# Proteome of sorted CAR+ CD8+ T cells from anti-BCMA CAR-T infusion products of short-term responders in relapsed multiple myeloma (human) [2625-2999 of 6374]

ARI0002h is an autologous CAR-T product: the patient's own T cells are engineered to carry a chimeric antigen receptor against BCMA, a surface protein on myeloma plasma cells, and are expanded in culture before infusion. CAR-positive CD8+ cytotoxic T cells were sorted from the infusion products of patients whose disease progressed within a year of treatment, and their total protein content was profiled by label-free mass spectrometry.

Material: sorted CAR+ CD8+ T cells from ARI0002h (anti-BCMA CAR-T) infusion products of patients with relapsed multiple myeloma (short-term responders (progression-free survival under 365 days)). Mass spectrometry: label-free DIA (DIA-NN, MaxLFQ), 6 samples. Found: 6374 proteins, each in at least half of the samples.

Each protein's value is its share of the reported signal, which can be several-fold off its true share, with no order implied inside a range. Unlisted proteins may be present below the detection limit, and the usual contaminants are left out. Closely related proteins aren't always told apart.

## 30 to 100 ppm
gene_name	protein_id
ABCB7	O75027
ABCF3	Q9NUQ8
ABRAXAS2	Q15018
ACO1	P21399
ACSS1	Q9NUB1
ACSS2	Q9NR19
AFG2A	Q8NB90
AGAP2	Q99490
AGFG1	P52594
AGL	P35573
AKAP8	O43823
AKR7A2	O43488
AKT1	P31749
ALDH16A1	Q8IZ83
ALDH3A2	P51648
ALG1	Q9BT22
ALG6	Q9Y672
AMPD2	Q01433
APAF1	O14727
APPL1	Q9UKG1
ARFGAP2	Q8N6H7
ARHGAP17	Q68EM7
ARMC8	Q8IUR7
ARRB1	P49407
ATPAF1	Q5TC12
AUP1	Q9Y679
BABAM2	Q9NXR7
BAZ2A	Q9UIF9
BCL2L1	Q07817
BLTP2	Q14667
BORCS5	Q969J3
CBL	P22681
CBR3	O75828
CBX1	P83916
CCDC47	Q96A33
CCNL2	Q96S94
CD2AP	Q9Y5K6
CD37	P11049
CD6	P30203
CD81	P60033
CDC123	O75794
CDC27	P30260
CDYL	Q9Y232
CELF1	Q92879
CENPB	P07199
CHD1L	Q86WJ1
CHMP2B	Q9UQN3
CHP1	Q99653
CIAO2A	Q9H5X1
CLPB	Q9H078
CLPTM1L	Q96KA5
CNPY2	Q9Y2B0
COASY	Q13057
COG4	Q9H9E3
COLGALT1	Q8NBJ5
COPG2	Q9UBF2
COX7A2L	O14548
CRYZL1	O95825
CSNK1A1	P48729
CSTB	P04080
CTCF	P49711
CTH	P32929
CTSH	P09668
CUL2	Q13617
CUL3	Q13618
CWC22	Q9HCG8
CWC25	Q9NXE8
DAXX	Q9UER7
DBR1	Q9UK59
DCTN4	Q9UJW0
DCUN1D1	Q96GG9
DDX52	Q9Y2R4
DDX60	Q8IY21
DENND2D	Q9H6A0
DERA	Q9Y315
DERL2	Q9GZP9
DERPC	P0CG12
DHX16	O60231
DHX33	Q9H6R0
DIMT1	Q9UNQ2
DNAJC11	Q9NVH1
DNAJC19	Q96DA6
DNTTIP2	Q5QJE6
DPAGT1	Q9H3H5
DYNC1LI2	O43237
EFL1	Q7Z2Z2
EIF2B3	Q9NR50
ELOC	Q15369
ELP1	O95163
EMC6	Q9BV81
ENTPD1	P49961
EXOC4	Q96A65
FAF1	Q9UNN5
FAM107B	Q9H098
FAM114A2	Q9NRY5
FARS2	O95363
FAS	P25445
FLNB	O75369
FMR1	Q06787
FOXRED1	Q96CU9
FTO	Q9C0B1
FYN	P06241
GABPA	Q06546
GBA1	P04062
GLA	P06280
GLB1	P16278
GMPR2	Q9P2T1
GOLGA3	Q08378
GPD1L	Q8N335
GRIPAP1	Q4V328
GRWD1	Q9BQ67
GSK3A	P49840
GSK3B	P49841
GTF2F2	P13984
GTF3C1	Q12789
GTF3C2	Q8WUA4
GTF3C4	Q9UKN8
H1-0	P07305
HLA-E	P13747
HLA-H	P01893
HNRNPH2	P55795
HOOK3	Q86VS8
HSD17B8	Q92506
IGBP1	P78318
ILVBL	A1L0T0
INF2	Q27J81
INO80C	Q6PI98
INTS1	Q8N201
INTS11	Q5TA45
INTS13	Q9NVM9
INTS2	Q9H0H0
INTS7	Q9NVH2
ITPR3	Q14573
KDM1A	O60341
KIF15	Q9NS87
KIF2C	Q99661
KIF4A	O95239
KIN	O60870
KPNA1	P52294
L2HGDH	Q9H9P8
LARS2	Q15031
LDLR	P01130
LIG3	P49916
LIMS1	P48059
LRBA	P50851
LRRFIP2	Q9Y608
LSG1	Q9H089
MACO1	Q8N5G2
MAGED2	Q9UNF1
MAK16	Q9BXY0
MAN2A1	Q16706
MAPRE2	Q15555
MARCKSL1	P49006
MB21D2	Q8IYB1
MBD1	Q9UIS9
MCCC1	Q96RQ3
MCU	Q8NE86
MECR	Q9BV79
MEF2D	Q14814
MEN1	O00255
MGMT	P16455
MIER1	Q8N108
MMAB	Q96EY8
MMS19	Q96T76
MMTAG2	Q9BU76
MORF4L1	Q9UBU8
MORF4L2	Q15014
MRPL10	Q7Z7H8
MRPL15	Q9P015
MRPL2	Q5T653
MRPL20	Q9BYC9
MRPL46	Q9H2W6
MRPL49	Q13405
MRPS16	Q9Y3D3
MRPS18A	Q9NVS2
MRPS2	Q9Y399
MRPS33	Q9Y291
MRPS6	P82932
MTR	Q99707
MYO9B	Q13459
NAA50	Q9GZZ1
NADK2	Q4G0N4
NAPRT	Q6XQN6
NCDN	Q9UBB6
NDC1	Q9BTX1
NDC80	O14777
NDRG1	Q92597
NDUFAF2	Q8N183
NDUFAF3	Q9BU61
NDUFS4	O43181
NDUFS5	O43920
NEDD9	Q14511
NELFA	Q9H3P2
NELFCD	Q8IXH7
NENF	Q9UMX5
NFYB	P25208
NIP7	Q9Y221
NIT1	Q86X76
NLE1	Q9NVX2
NMT2	O60551
NOB1	Q9ULX3
NOM1	Q5C9Z4
NOP10	Q9NPE3
NOP9	Q86U38
NRBP1	Q9UHY1
NRF1	Q16656
NSD2	O96028
NSMCE3	Q96MG7
NSUN3	Q9H649
NUCB1	Q02818
OSBP	P22059
OSGEP	Q9NPF4
OTULIN	Q96BN8
OXA1L	Q15070
P4HA1	P13674
PAAF1	Q9BRP4
PACSIN2	Q9UNF0
PAIP1	Q9H074
PAK1IP1	Q9NWT1
PAM16	Q9Y3D7
PARP4	Q9UKK3
PATL1	Q86TB9
PDHX	O00330
PDK3	Q15120
PEF1	Q9UBV8
PEX3	P56589
PGGT1B	P53609
PGM3	O95394
PHRF1	Q9P1Y6
PIGK	Q92643
PIGS	Q96S52
PIK3CD	O00329
PINX1	Q96BK5
PITHD1	Q9GZP4
PITPNA	Q00169
PLK1	P53350
PMM2	O15305
PMPCA	Q10713
POLD2	P49005
POLD3	Q15054
PPIG	Q13427
PPIL1	Q9Y3C6
PPM1B	O75688
PPP6R3	Q5H9R7
PRIM1	P49642
PRKAG1	P54619
PRKCQ	Q04759
PRPSAP1	Q14558
PRXL2A	Q9BRX8
PSMG2	Q969U7
PTDSS1	P48651
PTPRJ	Q12913
PTRH2	Q9Y3E5
PYM1	Q9BRP8
QKI	Q96PU8
RAB3D	O95716
RABGAP1L	Q5R372
RABL3	Q5HYI8
RABL6	Q3YEC7
RACGAP1	Q9H0H5
RAD1	O60671
RBM26	Q5T8P6
RBM41	Q96IZ5
RBMX2	Q9Y388
RDH14	Q9HBH5
RFLNB	Q8N5W9
RHOT1	Q8IXI2
RMDN3	Q96TC7
RMI2	Q96E14
RPL37	P61927
RPL7L1	Q6DKI1
RPS6KA5	O75582
RRAGC	Q9HB90
RRP15	Q9Y3B9
RSF1	Q96T23
RSU1	Q15404
RTF2	Q9BY42
RUNX1	Q01196
SAP30BP	Q9UHR5
SCFD2	Q8WU76
SEC16A	O15027
SEC23IP	Q9Y6Y8
SEC24D	O94855
SEPTIN11	Q9NVA2
SH2D3C	Q8N5H7
SHFL	Q9NUL5
SLC12A2	P55011
SLC25A46	Q96AG3
SLC27A4	Q6P1M0
SLC35E1	Q96K37
SLC4A1AP	Q9BWU0
SLC7A1	P30825
SLK	Q9H2G2
SMAP1	Q8IYB5
SMIM20	Q8N5G0
SMN1	Q16637
SNTB1	Q13884
SNX17	Q15036
SNX18	Q96RF0
SNX2	O60749
SPNS1	Q9H2V7
SPTY2D1	Q68D10
SRPK1	Q96SB4
STAG1	Q8WVM7
STAU1	O95793
STAU2	Q9NUL3
STK38	Q15208
STRIP1	Q5VSL9
SUPV3L1	Q8IYB8
SYNJ2BP	P57105
TAF5	Q15542
TAOK3	Q9H2K8
TAPBPL	Q9BX59
TARS2	Q9BW92
TASOR	Q9UK61
TBC1D2B	Q9UPU7
TBCC	Q15814
TESC	Q96BS2
TEX264	Q9Y6I9
TFCP2	Q12800
TFG	Q92734
TFIP11	Q9UBB9
TGFB1	P01137
THOP1	P52888
TIMM22	Q9Y584
TIMM8B	Q9Y5J9
TLK2	Q86UE8
TMED1	Q13445
TMED3	Q9Y3Q3
TMEM209	Q96SK2
TMEM223	A0PJW6
TMEM230	Q96A57
TMEM245	Q9H330
TMEM65	Q6PI78
TMSB4X	P62328
TP53BP1	Q12888
TPD52L2	O43399
TRAM1	Q15629
TRAPPC9	Q96Q05
TRBV28	A0A5B6
TRERF1	Q96PN7
TREX1	Q9NSU2
TRMT2A	Q8IZ69
TSR1	Q2NL82
TUBGCP2	Q9BSJ2
UBE2C	O00762
UBQLN2	Q9UHD9
UBR5	O95071
UCK2	Q9BZX2
UEVLD	Q8IX04
UROD	P06132
UTP14A	Q9BVJ6
VCPIP1	Q96JH7
VIRMA	Q69YN4
VMA12	Q8N511
VPS16	Q9H269
VPS33B	Q9H267
VTI1B	Q9UEU0
VWA8	A3KMH1
WASHC2A	Q641Q2
WASHC4	Q2M389
WDR3	Q9UNX4
WDR59	Q6PJI9
WDR74	Q6RFH5
XPC	Q01831
XPO5	Q9HAV4
YEATS4	O95619
YIPF5	Q969M3
ZC3H14	Q6PJT7
ZCCHC8	Q6NZY4
ZDHHC13	Q8IUH4
ZFP91	Q96JP5
ZFPL1	O95159
ZFX	P17010
ZNF512	Q96ME7